Plasmodium falciparum RING zinc finger protein, putative (PF3D7_0415800)

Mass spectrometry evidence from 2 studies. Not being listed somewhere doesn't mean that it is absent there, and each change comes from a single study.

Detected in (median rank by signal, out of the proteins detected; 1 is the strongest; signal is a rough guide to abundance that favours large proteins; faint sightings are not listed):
- gametocytes; #2800 of 4300 (1 study)

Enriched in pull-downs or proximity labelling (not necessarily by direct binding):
- streptavidin pull-downs from Plasmodium falciparum PfPhIL1-BirA-GFP blood-stage parasites vs streptavidin pull-downs from Plasmodium falciparum 3D7 blood-stage parasites; PhIL1-BirA-GFP with biotin vs wild-type 3D7 with biotin: 13-fold (n=2)
- streptavidin pull-downs from Plasmodium falciparum PfPhIL1-BirA-GFP blood-stage parasites, biotinylated peptide eluate vs streptavidin pull-downs from Plasmodium falciparum 3D7 blood-stage parasites, biotinylated peptide eluate; PhIL1-BirA-GFP with biotin vs wild-type 3D7 with biotin: 32-fold (n=2)